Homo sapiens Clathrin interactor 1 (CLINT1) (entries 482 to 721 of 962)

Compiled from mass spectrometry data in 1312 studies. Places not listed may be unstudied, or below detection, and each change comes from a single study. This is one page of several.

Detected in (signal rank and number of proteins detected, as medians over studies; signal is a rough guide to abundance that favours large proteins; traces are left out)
* BT40 cells | no. 1400 of 4600 (1 study)
* coronary artery endothelial cells | no. 1400 of 4700 (3 studies, 1100 to 1900)
* SUM159PT cells | no. 1600 of 5600 (5 studies, 1200 to 3200)
* pancreatic β-like cell spheroids | no. 1000 of 2400 (1 study)
* tumor pericytes | no. 1600 of 5600 (1 study)
* reticulocytes | no. 710 of 1200 (1 study)
* brain endothelial cells | no. 1900 of 8500 (1 study)
* Caki-2 cells | no. 1200 of 3300 (1 study)
* tear fluid | no. 1100 of 2700 (6 studies, 620 to 1300)
* glioblastoma cells | no. 1700 of 6800 (4 studies, 1300 to 2900)
* LM2 cells | no. 1800 of 7400 (1 study)
* PEO1 cells | no. 1700 of 6300 (1 study)
* skin fibroblasts | no. 1300 of 3900 (8 studies, middle half 1200 to 1700)
* monocyte-derived dendritic cells | no. 980 of 2100 (1 study)
* dentate gyrus | no. 1500 of 4900 (1 study)
* HCC1937 cells | no. 1400 of 4100 (1 study)
* blood | no. 1200 of 3400 (1 study)
* colorectal tumor | no. 1400 of 4000 (5 studies, 1200 to 1700)
* SK-N-BE(2)-C cells | no. 1500 of 4700 (1 study)
* kidney tubules | no. 1500 of 5000 (1 study)
* CHLA-266 cells | no. 1100 of 2700 (1 study)
* pleura | no. 1600 of 5500 (1 study)
* HL-60 cells | no. 1500 of 4600 (6 studies, 1100 to 3300)
* A549 cells (Homo sapiens with Influenza B virus) | no. 1600 of 5300 (1 study)
* KARPAS-45 cells | no. 1200 of 3400 (1 study)
* ALL-SIL cells | no. 1200 of 3300 (1 study)
* HFF-1 cells (Homo sapiens with Monkeypox virus) | no. 1200 of 3000 (1 study)
* telencephalic organoids | no. 1700 of 5900 (1 study)
* A549 cells (Homo sapiens with Human adenovirus C serotype 5) | no. 1600 of 5600 (1 study)
* intrahepatic cholangiocarcinoma cell lines | no. 1100 of 2700 (1 study)
* NCI-H23 cells | no. 1700 of 6100 (2 studies, 1500 to 1900)
* hCMEC/D3 cells | no. 1600 of 5500 (2 studies, 1300 to 1900)
* CD8+ CAR-T cells | no. 1700 of 6400 (1 study)
* HPDE cells | no. 1100 of 2500 (1 study)
* cardiac fibroblasts | no. 1200 of 3200 (2 studies, 1200 to 1300)
* pancreatic stellate cells | no. 1400 of 4200 (1 study)
* AsPC-1 cells | no. 1400 of 4000 (3 studies, 980 to 2200)
* LN-18 cells | no. 1000 of 2300 (1 study)
* LOUCY cells | no. 1300 of 3600 (1 study)
* cortical organoids | no. 1500 of 4900 (4 studies, 990 to 2500)
* brain microvascular endothelial cells | no. 1500 of 4900 (5 studies, 1400 to 1800)
* MEL202 R625G-DEG cells | no. 2000 of 7900 (1 study)
* Mast97 cells | no. 2100 of 8700 (1 study)
* LNCaP cells | no. 1600 of 5000 (8 studies, middle half 1300 to 1800)
* bone marrow mesenchymal stromal cells | no. 1600 of 4800 (2 studies, 1300 to 1800)
* cerebral organoids | no. 1800 of 6100 (7 studies, 1400 to 3700)
* PeTa cells | no. 1400 of 3700 (1 study)
* double-positive cells | no. 1700 of 5800 (1 study)
* skin | no. 1300 of 3400 (10 studies, middle half 1100 to 1700)
* UPMD2 cells | no. 1300 of 3200 (1 study)
* liver metastasis | no. 1900 of 7000 (1 study)
* MAST109 cells | no. 2100 of 8700 (1 study)
* dental pulp stem cells | no. 1500 of 4400 (1 study)
* jejunal enteroids | no. 1900 of 6700 (1 study)
* amnion | no. 1000 of 2100 (1 study)
* naive T cells | no. 1700 of 5400 (1 study)
* neurons | no. 1700 of 5800 (1 study)
* bone marrow reticulocytes | no. 950 of 1700 (1 study)
* BJ-5ta cells | no. 1800 of 6400 (1 study)
* differentiated neurons | no. 1300 of 3200 (1 study)
* skin tumor | no. 1800 of 6500 (1 study)
* ECRF24 cells | no. 1300 of 3300 (1 study)
* blastocyst | no. 1700 of 5800 (1 study)
* 3D bone model | no. 1300 of 3300 (1 study)
* small airway | no. 1200 of 2600 (1 study)
* H1944 cells | no. 1200 of 2700 (1 study)
* breast tumor | no. 1500 of 4100 (7 studies, 1000 to 2000)
* gingival crevicular fluid (Homo sapiens with microbial community) | no. 1100 of 2500 (1 study)
* Burkitt lymphoma tumor | no. 1600 of 4900 (1 study)
* ChiPS4 cells | no. 1400 of 3900 (1 study)
* circulating osteoprogenitor cells | no. 1200 of 2900 (1 study)
* CFPAC-1 cells | no. 1100 of 2200 (2 studies, 800 to 1400)
* THP-1 macrophages | no. 1600 of 4800 (8 studies, middle half 1300 to 1900)
* iPSC-derived neural cells | no. 2100 of 8300 (1 study)
* astrocytes | no. 1600 of 4800 (2 studies, 980 to 2200)
* KCNR cells | no. 2200 of 8700 (1 study)
* melanoma tumor | no. 1200 of 2700 (1 study)
* WPMY-1 cells | no. 1300 of 3100 (1 study)
* macrophages | no. 1400 of 3600 (2 studies, 1100 to 1700)
* myoblasts | no. 1200 of 2700 (2 studies)
* prostate | no. 1600 of 4700 (2 studies, 1500 to 1700)
* epidermis | no. 1100 of 2200 (2 studies, 990 to 1200)
* HPAC cells | no. 1200 of 2400 (3 studies, 1100 to 1400)
* proximal tubular epithelial cells | no. 1900 of 6400 (1 study)
* OCI cells | no. 1300 of 2900 (1 study)
* SNU-423 cells | no. 1900 of 6600 (1 study)
* maternal-fetal contact region | no. 820 of 1200 (1 study)
* induced neurons | no. 2000 of 6700 (4 studies, 760 to 2600)
* SUIT-2 cells | no. 1100 of 2300 (2 studies, 890 to 1400)
* uterine fluid | no. 1200 of 2400 (1 study)
* fibroblastic foci | no. 1200 of 2700 (1 study)
* DU145 cells | no. 1900 of 6200 (2 studies, 1700 to 2100)
* KGN cells | no. 1500 of 4100 (3 studies, 1300 to 1600)
* hTERT-BJ-5ta fibroblasts | no. 1200 of 2300 (1 study)
* differentiated neural progenitor cells | no. 1800 of 5900 (1 study)
* olfactory neuroepithelial cells | no. 1300 of 2900 (1 study)
* placenta barrier model | no. 2000 of 7000 (1 study)
* Hep3B2.1-7 cells | no. 2000 of 6600 (1 study)
* H9 embryonic stem cells | no. 1600 of 4600 (1 study)
* Ewing sarcoma xenograft tumors (Homo sapiens with Mus musculus) | no. 1800 of 5600 (1 study)
* RD cells | no. 2100 of 7700 (2 studies, 1600 to 2700)
* Hs 766T cells | no. 1200 of 2400 (2 studies, 990 to 1400)
* iPSC-derived midbrain dopaminergic neurons | no. 2000 of 6800 (2 studies, 1500 to 2500)
* right atrium | no. 1800 of 5200 (2 studies, 1600 to 2000)
* regulatory T cells | no. 1400 of 3100 (1 study)
* adrenal gland | no. 2000 of 6300 (3 studies, 1800 to 2100)
* iPSC-derived macrophages | no. 1800 of 5300 (3 studies, 1200 to 2600)
* chronic lymphocytic leukemia cells | no. 1500 of 3800 (3 studies, 1000 to 1700)
* iPSC-derived microglia | no. 1700 of 4800 (4 studies, 1200 to 2200)
* Patu-T cells | no. 1300 of 2800 (1 study)
* SK-BR-3 cells | no. 1900 of 5600 (3 studies, 970 to 2600)
* NCI-H660 cells | no. 2400 of 9500 (1 study)
* UPMM2 cells | no. 1400 of 3000 (1 study)
* H4 neuroglioma cells | no. 1500 of 3500 (1 study)
* lymphoblastoid cells | no. 1500 of 3600 (2 studies, 1400 to 1600)
* MelJuSo cells | no. 1800 of 5000 (2 studies, 1100 to 2500)
* 2102Ep cells | no. 1400 of 3200 (1 study)
* HPB-ALL cells | no. 1400 of 3200 (1 study)
* gingival fibroblasts (Homo sapiens with Human alphaherpesvirus 1) | no. 1800 of 5200 (1 study)
* liver microtissues | no. 910 of 1300 (1 study)
* SK-HEP-1 cells | no. 1500 of 3600 (1 study)
* liver | no. 1700 of 4700 (19 studies, middle half 1400 to 2300)
* MKN cells | no. 1200 of 2200 (1 study)
* olfactory mucosa | no. 1500 of 3300 (1 study)
* EGI-1 cells | no. 1900 of 5800 (1 study)
* Huh7 cells (Homo sapiens with Dengue virus) | no. 1100 of 1800 (1 study)
* air-liquid interface bronchial epithelial cultures (Homo sapiens with Rhinovirus C) | no. 1100 of 1900 (1 study)
* LNCaP-abl cells | no. 1100 of 1900 (1 study)
* trophectoderm stem cells | no. 1400 of 3000 (1 study)
* LN-229 cells | no. 1100 of 2000 (2 studies, 740 to 1500)
* adipose-derived stem cells | no. 1400 of 3100 (1 study)
* RD cells (Homo sapiens with Enterovirus A71) | no. 1300 of 2600 (1 study)
* HFFF2 cells | no. 2100 of 6700 (1 study)
* RPTEC/TERT1 cells | no. 1500 of 3300 (2 studies, 1200 to 1800)
* cultured breast cell line | no. 2100 of 6900 (1 study)
* MKL-1 cells (Homo sapiens with Merkel cell polyomavirus) | no. 1600 of 3900 (1 study)
* WI-38 cells | no. 1300 of 2500 (1 study)
* CuFi-5 cells | no. 1600 of 3700 (1 study)
* OMM2.3 cells | no. 1500 of 3300 (1 study)
* iPSC-derived cardiac cells | no. 2100 of 6800 (1 study)
* medulloblastoma tumor | no. 2400 of 8300 (1 study)
* hepatocyte spheroids | no. 1500 of 3200 (3 studies, 1400 to 2000)
* heart left ventricle | no. 2200 of 6800 (2 studies, 1200 to 3100)
* Tig120 fibroblasts | no. 1500 of 3500 (1 study)
* CD34+ bone marrow cells | no. 1700 of 4100 (1 study)
* C3A cells | no. 1500 of 3400 (1 study)
* urothelial cells (Homo sapiens with BK polyomavirus) | no. 2300 of 7500 (1 study)
* OV231 cells | no. 2200 of 7200 (1 study)
* UMRC-2 cells | no. 1300 of 2400 (1 study)
* amniotic fluid cells | no. 1400 of 2700 (1 study)
* kidney organoids | no. 1700 of 3800 (2 studies, 1400 to 2000)
* jejunal mucosa | no. 2200 of 6400 (1 study)
* SK-MEL-239 cells | no. 1800 of 4700 (1 study)
* KYSE-270 cells | no. 2400 of 8300 (1 study)
* CD4+ CAR-T cells | no. 1900 of 5100 (1 study)
* CHME3 cells | no. 1700 of 3800 (1 study)
* oral squamous cell carcinoma | no. 1800 of 4600 (1 study)
* oocytes | no. 1200 of 1900 (1 study)
* exocrine pancreas parenchyma | no. 1300 of 2500 (1 study)
* HFE cells | no. 1100 of 1700 (1 study)
* MO3.13 cells | no. 1200 of 1800 (4 studies, 900 to 1600)
* T2 cells | no. 1900 of 4700 (1 study)
* urothelial cells | no. 2400 of 7500 (1 study)
* iPSC-derived neurons | no. 2300 of 6800 (6 studies, 1600 to 3100)
* bone marrow stromal stem cells | no. 1700 of 3700 (1 study)
* glomerulus | no. 1200 of 1900 (3 studies, 930 to 1200)
* left atrium | no. 2000 of 5300 (1 study)
* Huh7 cells (Homo sapiens with Zika virus) | no. 1200 of 1800 (1 study)
* cerebral cortex | no. 2100 of 5500 (4 studies, 1900 to 2200)
* temporal cortex | no. 1900 of 4800 (2 studies, 1600 to 2200)
* AGS cells | no. 2000 of 5300 (3 studies, 1800 to 2400)
* thyroid gland | no. 1800 of 4100 (2 studies, 1600 to 2000)
* AML blasts | no. 2100 of 5800 (2 studies, 870 to 3300)
* hepatocyte-like cells | no. 1600 of 3300 (1 study)
* medulloblastoma | no. 2400 of 7700 (2 studies, 2300 to 2500)
* DLD-1 cells | no. 1800 of 4200 (8 studies, middle half 1400 to 2200)
* sonicate fluid | no. 1500 of 2700 (1 study)
* SUP-T1 cells | no. 1400 of 2700 (2 studies, 1400 to 1500)
* left ventricle | no. 2100 of 5600 (4 studies, 2000 to 3300)
* brain | no. 2000 of 5100 (3 studies, 1700 to 2800)
* bone marrow leukemic blasts | no. 1300 of 2200 (1 study)
* QBI-293 cells | no. 2400 of 7000 (1 study)
* craniopharyngioma | no. 1700 of 3600 (1 study)
* HK-2 cells | no. 1900 of 4600 (2 studies, 1400 to 2500)
* ascending colon | no. 1400 of 2300 (1 study)
* conventional CD4+ T cells | no. 1600 of 3000 (1 study)
* H4 cells | no. 2100 of 5100 (1 study)
* hepatic progenitor cells | no. 1700 of 3400 (1 study)
* glioblastoma primary cells | no. 1600 of 3200 (1 study)
* RPE1 cells | no. 1800 of 3800 (4 studies, 1700 to 2200)
* CD3+ T cells | no. 1600 of 3100 (1 study)
* brown adipocytes | no. 1600 of 3100 (1 study)
* THP-1 macrophages (Homo sapiens with Vaccinia virus) | no. 2500 of 7200 (1 study)
* thymus | no. 1600 of 3100 (1 study)
* brainstem | no. 1800 of 4000 (1 study)
* skin mast cells | no. 1600 of 2900 (1 study)
* D283 Med cells | no. 2900 of 9600 (1 study)
* myotubes | no. 1500 of 2500 (3 studies, 1200 to 2300)
* paraganglioma | no. 1700 of 3500 (1 study)
* urinary bladder | no. 2000 of 4600 (1 study)
* BJ fibroblasts | no. 1500 of 2500 (1 study)
* bone marrow mesenchymal progenitor cells | no. 1700 of 3500 (1 study)
* renal proximal tubular epithelial cells (Homo sapiens with BK polyomavirus) | no. 2600 of 7500 (1 study)
* tumor-associated macrophages | no. 2000 of 4700 (2 studies, 820 to 3200)
* iPSC-derived cortical neurons | no. 2200 of 5500 (2 studies, 1200 to 3200)
* occipital artery | no. 1900 of 4200 (1 study)
* aortic smooth muscle cells | no. 2200 of 5300 (1 study)
* iPSC-derived astrocytes | no. 2500 of 6800 (4 studies, 1400 to 3400)
* perirhinal cortex | no. 2100 of 4900 (1 study)
* foreskin fibroblasts | no. 1600 of 3000 (3 studies, 960 to 1700)
* tumor interstitial fluid | no. 1400 of 2200 (1 study)
* MDA-MB-415 cells | no. 1900 of 4000 (1 study)
* renal proximal tubular epithelial cells | no. 2600 of 7500 (1 study)
* myospheres | no. 1500 of 2500 (1 study)
* pancreatic tumor stroma | no. 1300 of 1900 (1 study)
* BT12 cells | no. 1500 of 2400 (1 study)
* iPSC-derived midbrain progenitor cells | no. 2500 of 6700 (1 study)
* brainstem organoids | no. 1700 of 3000 (1 study)
* dorsolateral prefrontal cortex | no. 1600 of 2800 (1 study)
* synovial membrane | no. 2600 of 7000 (1 study)
* colon submucosa/wall | no. 1700 of 3000 (1 study)
* 1411H cells | no. 1400 of 2100 (1 study)
* stem cell-derived cardiomyocyte aggregates | no. 1900 of 4000 (1 study)
* OE19 cells | no. 1800 of 3200 (1 study)
* adipose tissue mast cells | no. 1700 of 3000 (1 study)
* entorhinal cortex | no. 2100 of 4800 (1 study)
* VL-17A cells | no. 2400 of 6100 (1 study)
* glioma stem cells | no. 2600 of 7000 (3 studies, 2200 to 2700)
* meninges | no. 1700 of 3100 (1 study)
* iris | no. 1600 of 2800 (1 study)
* subcutaneous adipose tissue | no. 2200 of 4800 (2 studies, 1900 to 2400)
* glioblastoma stem cells | no. 1800 of 3400 (1 study)
* CD8+ T cell clones | no. 1700 of 2800 (1 study)
* cytotrophoblast progenitor cells | no. 1700 of 2900 (1 study)
* A673 cells | no. 2400 of 5900 (2 studies, 2000 to 2800)
* THP-1 cells (Homo sapiens with Mycobacterium marinum) | no. 1700 of 3100 (1 study)
* CA1 region of hippocampus | no. 2300 of 5300 (1 study)
* endometrium | no. 2000 of 4000 (1 study)
* 786-O cells | no. 1500 of 2200 (1 study)
* primary hepatocytes | no. 2300 of 5400 (2 studies, 2300 to 2400)